**UTP11, Probable U3 small nucleolar RNA-associated protein 11 in Plasmodium falciparum**

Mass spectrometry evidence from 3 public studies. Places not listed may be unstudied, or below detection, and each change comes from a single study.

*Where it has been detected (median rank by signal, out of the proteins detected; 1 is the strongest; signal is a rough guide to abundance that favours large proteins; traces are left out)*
gametocytes — no. 1400 of 4300 (1 study)
asexual blood stage (Plasmodium falciparum with Homo sapiens) — no. 2000 of 5900 (1 study)
cultured cells — no. 1800 of 3800 (2 studies, 1800 to 1900)